High-fat diet versus chow in the liver of Ldlr-deficient mice at 6 months

Prolonged high-fat feeding of Ldlr-deficient mice produces dyslipidaemia, fatty liver and hepatic inflammation alongside atherosclerosis. Livers from individual mice were compared after 6 months on a high-fat diet or on regular chow, using label-free mass spectrometry of whole tissue.

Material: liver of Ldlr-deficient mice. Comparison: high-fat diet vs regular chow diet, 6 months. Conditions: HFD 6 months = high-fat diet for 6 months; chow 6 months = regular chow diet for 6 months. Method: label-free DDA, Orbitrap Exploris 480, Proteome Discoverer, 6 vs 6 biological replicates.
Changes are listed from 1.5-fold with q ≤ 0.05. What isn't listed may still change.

Of 2102 proteins compared, 188 were higher and 110 lower in “HFD 6 months” than in “chow 6 months”.

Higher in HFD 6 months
gene_name	protein	fold	consistent_replicates
Saa1	Serum amyloid A-1 protein	42x	6/6
Rhog	Rho-related GTP-binding protein RhoG	24x	6/6
H1-1	Histone H1.1	19x	6/6
Serpinb6a	Serine (or cysteine) peptidase inhibitor, clade B, member 6a	17x	6/6
Kif1b	Kinesin-like protein KIF1B	14x	5/6
Lgals3	Galectin-3	14x	6/6
Cotl1	Coactosin-like protein	12x	6/6
Gbp2	Guanylate-binding protein 2	12x	6/6
Capn2	Calpain-2 catalytic subunit	11x	6/6
Enpp1	Ectonucleotide pyrophosphatase/phosphodiesterase family member 1	11x	4/4
Evl	Ena/VASP-like protein	11x	6/6
Capg	Macrophage-capping protein	10x	6/6
Tm9sf4	Transmembrane 9 superfamily member 4	8.6x	3/3
Rtn4	Reticulon-4	7.5x	6/6
Lsp1	Lymphocyte-specific protein 1	7.3x	6/6
Iqgap1	Ras GTPase-activating-like protein IQGAP1	6.1x	6/6
Uap1l1	UDP-N-acetylhexosamine pyrophosphorylase-like protein 1	6x	6/6
Hcls1	Hematopoietic lineage cell-specific protein	5.9x	6/6
Hk3	Hexokinase-3	5.8x	6/6
Col14a1	Collagen alpha-1(XIV) chain	5.2x	6/6
Ighm	Immunoglobulin heavy constant mu	5x	6/6
Marcks	Myristoylated alanine-rich C-kinase substrate	4.9x	6/6
Scd1	Acyl-CoA desaturase 1	4.8x	6/6
Basp1	Brain acid soluble protein 1	4.8x	5/5
H1-5	Histone H1.5	4.6x	6/6
Pkm	Pyruvate kinase PKM	4.5x	6/6
Gsn	Gelsolin	4.4x	6/6
Apoa4	Apolipoprotein A-IV	4.4x	6/6
Sh3bgrl3	SH3 domain-binding glutamic acid-rich-like protein 3	4.3x	6/6
Anxa1	Annexin A1	4.3x	6/6
Nceh1	Neutral cholesterol ester hydrolase 1	4.1x	6/6
Kctd12	BTB/POZ domain-containing protein KCTD12	3.8x	6/6
Anxa2	Annexin A2	3.8x	6/6
Coro1a	Coronin-1A	3.8x	6/6
Hspg2	Basement membrane-specific heparan sulfate proteoglycan core protein	3.7x	5/6
Cela2a	Chymotrypsin-like elastase family member 2A	3.7x	5/5
Tmsb4x	Thymosin beta-4	3.7x	6/6
Serpinh1	Serpin H1	3.6x	6/6
Ccdc93	Coiled-coil domain-containing protein 93	3.5x	6/6
Elovl5	Very long chain fatty acid elongase 5	3.4x	6/6
Colgalt1	Procollagen galactosyltransferase 1	3.3x	6/6
Tagln2	Transgelin-2	3.2x	6/6
Plin3	Perilipin-3	3.2x	6/6
Plin2	Perilipin-2	3.2x	6/6
Tmsb10	Thymosin beta-10	3.1x	6/6
Esyt1	Extended synaptotagmin-1	3.1x	5/6
Nufip2	FMR1-interacting protein NUFIP2	3.1x	5/5
Fads2	Acyl-CoA 6-desaturase	2.9x	5/6
H2az2	Histone H2A.V	2.9x	6/6
Vat1	Synaptic vesicle membrane protein VAT-1 homolog	2.9x	6/6
Lhpp	Phospholysine phosphohistidine inorganic pyrophosphate phosphatase	2.8x	6/6
Vim	Vimentin	2.8x	6/6
Ctsd	Cathepsin D	2.8x	6/6
Arhgdib	Rho GDP-dissociation inhibitor 2	2.7x	6/6
Acaa1b	3-ketoacyl-CoA thiolase B, peroxisomal	2.7x	6/6
Supt5h	Transcription elongation factor SPT5	2.7x	5/5
Prelp	Prolargin	2.7x	6/6
Apoe	Apolipoprotein E	2.7x	6/6
Rasip1	Ras-interacting protein 1	2.7x	6/6
S100a10	Protein S100-A10	2.7x	6/6
Myh14	Myosin-14	2.6x	6/6
Stat1	Signal transducer and activator of transcription	2.6x	6/6
H2ac25	Histone H2A type 3	2.6x	5/6
Cd36	Platelet glycoprotein 4	2.6x	6/6
Ckb	Creatine kinase B-type	2.6x	6/6
Des	Desmin	2.6x	4/4
Comtd1	Catechol O-methyltransferase domain-containing protein 1	2.6x	5/5
Psmb10	Proteasome subunit beta type-10	2.5x	6/6
Anxa3	Annexin A3	2.5x	6/6
Cfb	Complement factor B	2.5x	5/6
Brk1	Protein BRICK1	2.5x	5/5
Htatsf1	17S U2 SnRNP complex component HTATSF1	2.5x	5/5
Hsd17b6	17-beta-hydroxysteroid dehydrogenase type 6	2.4x	6/6
Tubb6	Tubulin beta-6 chain	2.4x	6/6
H1-2	Histone H1.2	2.4x	6/6
Gck	Hexokinase-4	2.3x	6/6
Acot4	Peroxisomal succinyl-coenzyme A thioesterase	2.3x	6/6
Pepd	Xaa-Pro dipeptidase	2.3x	5/5
Crat	Carnitine O-acetyltransferase	2.3x	6/6
Tgm2	Protein-glutamine gamma-glutamyltransferase 2	2.3x	6/6
Cp	Ceruloplasmin	2.3x	6/6
Mgll	Monoglyceride lipase	2.3x	5/6
Fasn	Fatty acid synthase	2.2x	6/6
Snx12	Sorting nexin-12	2.2x	6/6
Anxa5	Annexin A5	2.2x	6/6
Lcp1	Plastin-2	2.2x	6/6
Hcfc1	Host cell factor 1	2.2x	6/6
Ppt1	Palmitoyl-protein thioesterase 1	2.2x	6/6
Zyx	Zyxin	2.2x	6/6
Dpm1	Dolichol-phosphate mannosyltransferase subunit 1	2.2x	6/6
Hnmt	Histamine N-methyltransferase	2.2x	6/6
Zc3h4	Zinc finger CCCH domain-containing protein 4	2.2x	6/6
Wars1	Tryptophan--tRNA ligase, cytoplasmic	2.2x	6/6
Mrc1	Macrophage mannose receptor 1	2.2x	6/6
Actn1	Alpha actinin 1a	2.2x	5/6
Coro7	Coronin-7	2.1x	6/6
Tpd52	Tumor protein D52	2.1x	6/6
Hpx	Hemopexin	2.1x	6/6
Dhrs7	Dehydrogenase/reductase SDR family member 7	2.1x	6/6
Ctsb	Cathepsin B	2.1x	6/6
H1-3	Histone H1.3	2.1x	6/6
Fabp7	Fatty acid-binding protein, brain	2.1x	6/6
Hnrnpa1	Heterogeneous nuclear ribonucleoprotein A1	2.1x	6/6
Itih2	Inter-alpha-trypsin inhibitor heavy chain H2	2.1x	6/6
Tubb2a	Tubulin beta-2A chain	2.1x	6/6
Ehhadh	Peroxisomal bifunctional enzyme	2.1x	6/6
H4c1	Histone H4	2x	6/6
Tpm1	Tropomyosin alpha-1 chain	2x	6/6
Map4	Microtubule-associated protein 4	2x	6/6
Krt18	Keratin, type I cytoskeletal 18	2x	6/6
Sts	Steryl-sulfatase	2x	6/6
Atp6v1d	V-type proton ATPase subunit D	2x	6/6
Stom	Stomatin	1.9x	6/6
Atp6v1g1	V-type proton ATPase subunit G 1	1.9x	6/6
Flna	Filamin-A	1.9x	6/6
Cstb	Cystatin-B	1.9x	6/6
Hba-a1	Alpha globin 1	1.9x	6/6
Cdc42	Cell division control protein 42 homolog	1.9x	6/6
Uox	Uricase	1.9x	6/6
Pcna	Proliferating cell nuclear antigen	1.9x	6/6
Golga5	Golgin subfamily A member 5	1.9x	6/6
Utrn	Utrophin	1.9x	6/6
Fn1	Fibronectin	1.9x	6/6
Cdh2	Cadherin-2	1.9x	6/6
Arpc1b	Actin-related protein 2/3 complex subunit 1B	1.9x	6/6
Clu	Clusterin	1.9x	6/6
Ahnak	AHNAK nucleoprotein (desmoyokin)	1.8x	6/6
Tpm4	Tropomyosin alpha-4 chain	1.8x	6/6
Srp68	Signal recognition particle subunit SRP68	1.8x	6/6
Atp6v1b2	V-type proton ATPase subunit B, brain isoform	1.8x	6/6
Hp	Haptoglobin	1.8x	6/6
Aldoa	Fructose-bisphosphate aldolase A	1.8x	6/6
2210010C04Rik	RIKEN cDNA 2210010C04 gene	1.8x	6/6
Sec62	Translocation protein SEC62	1.8x	6/6
Dusp3	Dual specificity protein phosphatase	1.8x	6/6
Hsd17b13	17-beta-hydroxysteroid dehydrogenase 13	1.8x	6/6
Apoc1	Apolipoprotein C-I	1.8x	6/6
Aprt	Adenine phosphoribosyltransferase	1.8x	6/6
Atp6v1a	V-type proton ATPase catalytic subunit A	1.8x	6/6
Clec4f	C-type lectin domain family 4 member F	1.7x	5/6
Ccdc47	PAT complex subunit CCDC47	1.7x	6/6
Pklr	Pyruvate kinase	1.7x	6/6
Samhd1	Deoxynucleoside triphosphate triphosphohydrolase SAMHD1	1.7x	6/6
Tapbp	Tapasin	1.7x	6/6
Krt8	Keratin, type II cytoskeletal 8	1.7x	6/6
Soat2	Sterol O-acyltransferase 2	1.7x	6/6
Psmd12	26S proteasome non-ATPase regulatory subunit 12	1.7x	5/6
Alb	Albumin	1.7x	6/6
Ighg2b	Immunoglobulin heavy constant gamma 2B	1.7x	6/6
Myh9	Myosin-9	1.7x	6/6
Apob	Apolipoprotein B-100	1.7x	6/6
Atp6v1e1	V-type proton ATPase subunit E 1	1.7x	6/6
Hsd17b11	Estradiol 17-beta-dehydrogenase 11	1.7x	6/6
H2-D1	H-2 class I histocompatibility antigen, D-B alpha chain	1.7x	6/6
Stx7	Syntaxin-7	1.7x	6/6
Tf	Serotransferrin	1.7x	6/6
Decr2	Peroxisomal 2,4-dienoyl-CoA reductase [(3E)-enoyl-CoA-producing]	1.7x	6/6
Cope	Coatomer subunit epsilon	1.7x	6/6
Acot2	Acyl-coenzyme A thioesterase 2, mitochondrial	1.7x	6/6
Pgm3	Phosphoacetylglucosamine mutase	1.7x	6/6
Hmox2	Heme oxygenase (biliverdin-producing)	1.7x	6/6
Ywhah	14-3-3 protein eta	1.6x	6/6
Camp	Cathelicidin antimicrobial peptide	1.6x	5/6
Rnf181	E3 ubiquitin-protein ligase RNF181	1.6x	6/6
Myl6	Myosin light polypeptide 6	1.6x	6/6
Rab7a	Ras-related protein Rab-7a	1.6x	6/6
Hmgb1	High mobility group protein B1	1.6x	6/6
Efhd2	EF-hand domain-containing protein D2	1.6x	6/6
Akr1b1	Aldo-keto reductase family 1 member B1	1.6x	6/6
Vps29	Vacuolar protein sorting-associated protein 29	1.6x	6/6
Rbp4	Retinol-binding protein 4	1.6x	6/6
Clic1	Chloride intracellular channel protein 1	1.6x	6/6
Anxa4	Annexin A4	1.6x	6/6
Rbp1	Retinol-binding protein 1	1.6x	6/6
Arfgap1	ADP-ribosylation factor GTPase-activating protein 1	1.6x	6/6
Htatip2	Protein HTATIP2	1.6x	6/6
Gnai2	Guanine nucleotide-binding protein G(i) subunit alpha-2	1.6x	6/6
Gusb	Beta-glucuronidase	1.6x	5/6
Lmnb1	Lamin-B1	1.5x	6/6
Acad11	Acyl-CoA dehydrogenase family member 11	1.5x	6/6
Ugp2	UTP--glucose-1-phosphate uridylyltransferase	1.5x	6/6
Acad10	Acyl-CoA dehydrogenase family member 10	1.5x	6/6
Lum	Lumican	1.5x	6/6
Tubb5	Tubulin beta-5 chain	1.5x	6/6
Aldh1b1	Aldehyde dehydrogenase X, mitochondrial	1.5x	6/6
Gstm1	Glutathione S-transferase Mu 1	1.5x	6/6
Gk	Glycerol kinase	1.5x	6/6

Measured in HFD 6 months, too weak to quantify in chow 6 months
gene_name	protein_name	replicates_detected
Hmgb2	High mobility group protein B2	5/6

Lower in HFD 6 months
gene	description	fold	consistent_replicates
Mup1	Major urinary protein 1	130x	5/5
Hsd3b5	NADPH-dependent 3-keto-steroid reductase Hsd3b5	53x	5/5
Mup8	Major urinary protein 5	23x	6/6
Idi1	Isopentenyl-diphosphate Delta-isomerase 1	20x	5/5
Serpina1e	Alpha-1-antitrypsin 1-5	17x	6/6
Cyp51a1	Lanosterol 14-alpha demethylase	13x	6/6
Cyp4f15	Cyp4f15 protein	12x	5/5
Cyp7b1	Cytochrome P450 7B1	10x	6/6
Mvk	Mevalonate kinase	8.5x	6/6
Tra2b	Transformer-2 protein homolog beta	7.6x	5/6
Nsdhl	Sterol-4-alpha-carboxylate 3-dehydrogenase, decarboxylating	6.7x	6/6
Mup3	Major urinary protein 3	6.4x	6/6
Mrpl40	Large ribosomal subunit protein mL40	4.9x	3/3
Selenbp2	Selenium-binding protein 2	4x	6/6
Hmgcs1	Hydroxymethylglutaryl-CoA synthase, cytoplasmic	3.9x	6/6
Rdh11	Retinol dehydrogenase 11	3.8x	6/6
Cyp2c54	Cytochrome P450 2C54	3.5x	6/6
Slc22a30	Solute carrier family 22, member 30	3.3x	6/6
Mup22	Major urinary protein 1	3.1x	6/6
Rnaset2b	Ribonuclease T2-B	3x	6/6
Sult2a8	Sulfotransferase 2A8	2.9x	6/6
Upb1	Beta-ureidopropionase	2.9x	6/6
Scpep1	Retinoid-inducible serine carboxypeptidase	2.8x	6/6
Gaa	Lysosomal alpha-glucosidase	2.8x	6/6
Fdps	Farnesyl pyrophosphate synthase	2.7x	6/6
Aadat	Kynurenine/alpha-aminoadipate aminotransferase, mitochondrial	2.7x	6/6
Egfr	Epidermal growth factor receptor	2.7x	6/6
Cyp2c37	Cytochrome P450 2C37	2.7x	6/6
Pon1	Serum paraoxonase/arylesterase 1	2.6x	6/6
Cyp2c70	Cytochrome P450 2C70	2.5x	6/6
Gstp1	Glutathione S-transferase P 1	2.5x	6/6
Gcat	2-amino-3-ketobutyrate coenzyme A ligase, mitochondrial	2.5x	6/6
Ces2c	Acylcarnitine hydrolase	2.3x	6/6
Arsb	Arylsulfatase B	2.3x	5/5
Hexa	Beta-hexosaminidase subunit alpha	2.3x	6/6
Sult1b1	Sulfotransferase 1B1	2.3x	6/6
Igha	Immunoglobulin heavy constant alpha	2.3x	6/6
Cyp2c29	Cytochrome P450 2C29	2.3x	6/6
Nudt7	Peroxisomal coenzyme A diphosphatase NUDT7	2.3x	6/6
Serpina3k	Serine protease inhibitor A3K	2.3x	6/6
Cyp1a2	Cytochrome P450 1A2	2.2x	6/6
Cyp4v2	Cytochrome P450 4V2	2.2x	6/6
Gmppb	Mannose-1-phosphate guanylyltransferase catalytic subunit beta	2.2x	6/6
Acp5	Tartrate-resistant acid phosphatase type 5	2.2x	6/6
Cyp8b1	7-alpha-hydroxycholest-4-en-3-one 12-alpha-hydroxylase	2.2x	6/6
Mocs1	Molybdenum cofactor biosynthesis protein 1	2.2x	6/6
Pnkd	Probable hydrolase PNKD	2.2x	6/6
Cyp4a12a	Cytochrome P450 4A12A	2.2x	6/6
Ethe1	Persulfide dioxygenase ETHE1, mitochondrial	2.1x	6/6
Ces2a	Pyrethroid hydrolase Ces2a	2.1x	6/6
Ruvbl2	RuvB-like 2	2.1x	6/6
Cyp2c50	Cytochrome P450 2C50	2.1x	6/6
Creg1	Protein CREG1	2x	6/6
Kyat1	Kynurenine--oxoglutarate transaminase 1	2x	6/6
Slc38a3	Sodium-coupled neutral amino acid transporter 3	2x	6/6
Cyp2c67	Cytochrome P450, family 2, subfamily c, polypeptide 67	2x	6/6
Amy1	Alpha-amylase 1	1.9x	6/6
Hsd17b2	Estradiol 17-beta-dehydrogenase 2	1.9x	6/6
Hpgd	15-hydroxyprostaglandin dehydrogenase [NAD(+)]	1.9x	6/6
Cyp2f2	Cytochrome P450 2F2	1.9x	6/6
Keg1	Glycine N-acyltransferase-like protein Keg1	1.9x	6/6
Mybbp1a	Myb-binding protein 1A	1.9x	6/6
Mrps21	Small ribosomal subunit protein bS21m	1.9x	5/5
Nop56	Nucleolar protein 56	1.8x	6/6
Srm	Spermidine synthase	1.8x	5/6
Manba	Beta-mannosidase	1.8x	6/6
Alad	Delta-aminolevulinic acid dehydratase	1.8x	6/6
Hspa1a	Heat shock 70 kDa protein 1A	1.8x	6/6
Retsat	All-trans-retinol 13,14-reductase	1.8x	6/6
Cyp3a11	Cytochrome P450 3A11	1.8x	6/6
Etnppl	Ethanolamine-phosphate phospho-lyase	1.8x	6/6
Ces3b	Carboxylesterase 3B	1.8x	6/6
Csad	Cysteine sulfinic acid decarboxylase	1.7x	6/6
Hao1	2-Hydroxyacid oxidase 1	1.7x	6/6
Aox3	Aldehyde oxidase 3	1.7x	6/6
Cth	Cystathionine gamma-lyase	1.7x	6/6
Ces3a	Carboxylesterase 3A	1.7x	6/6
Pabpc4	Polyadenylate-binding protein	1.7x	6/6
Cyp2c23	Cytochrome P450 2C44	1.7x	6/6
Ca5a	Carbonic anhydrase 5A, mitochondrial	1.7x	6/6
Dmgdh	Dimethylglycine dehydrogenase, mitochondrial	1.7x	6/6
Stbd1	Starch-binding domain-containing protein 1	1.7x	6/6
Tmem30a	Cell cycle control protein 50A	1.7x	5/6
Slc10a1	Hepatic sodium/bile acid cotransporter	1.7x	6/6
Acss2	Propionate--CoA ligase	1.7x	5/6
Abca6	ATP-binding cassette sub-family A member 6	1.7x	5/6
Sdf2l1	Stromal cell-derived factor 2-like protein 1	1.7x	6/6
Ca3	Carbonic anhydrase 3	1.7x	6/6
Ugt2b35	UDP-glucuronosyltransferase	1.7x	6/6
Cyp2j5	Cytochrome P450 2J5	1.6x	6/6
Mindy1	Ubiquitin carboxyl-terminal hydrolase MINDY-1	1.6x	6/6
Atp2b4	Plasma membrane calcium-transporting ATPase 4	1.6x	6/6
Pck1	Phosphoenolpyruvate carboxykinase, cytosolic [GTP]	1.6x	6/6
Cyp2d9	Cytochrome P450 2D9	1.6x	6/6
Ttc39c	Tetratricopeptide repeat protein 39C	1.6x	5/6
Hdhd3	Haloacid dehalogenase-like hydrolase domain-containing protein 3	1.6x	6/6
Acadsb	Short/branched chain specific acyl-CoA dehydrogenase, mitochondrial	1.6x	6/6
Fdxr	NADPH:adrenodoxin oxidoreductase, mitochondrial	1.6x	6/6
Coq6	Ubiquinone biosynthesis monooxygenase COQ6, mitochondrial	1.6x	6/6
Ces2e	Pyrethroid hydrolase Ces2e	1.6x	6/6
Nolc1	Nucleolar and coiled-body phosphoprotein 1	1.6x	5/6
Clpp	ATP-dependent Clp protease proteolytic subunit, mitochondrial	1.6x	6/6
Ugt2b1	UDP-glucuronosyltransferase	1.6x	6/6
Akr1c14	3-alpha-hydroxysteroid dehydrogenase type 1	1.5x	6/6
Gphn	Gephyrin	1.5x	5/6
Gne	Bifunctional UDP-N-acetylglucosamine 2-epimerase/N-acetylmannosamine kinase	1.5x	6/6
Gnmt	Glycine N-methyltransferase	1.5x	6/6
Dnaja3	DnaJ homolog subfamily A member 3, mitochondrial	1.5x	6/6
Pdia5	Protein disulfide-isomerase A5	1.5x	6/6
Ugdh	UDP-glucose 6-dehydrogenase	1.5x	6/6

Serum amyloid A1, an acute-phase protein, shows the largest fold rise among proteins measured in both diets, and leukocyte proteins such as Lsp1, Hcls1, hexokinase-3 and IgM heavy chain increase, indicating inflammatory cell infiltration; linker histones also rise, which may partly reflect this shift in cell content. Major urinary proteins and Hsd3b5 fall steeply, a pattern also seen in obese or steatotic mouse liver. Cholesterol-synthesis enzymes are lower, as at 3 months.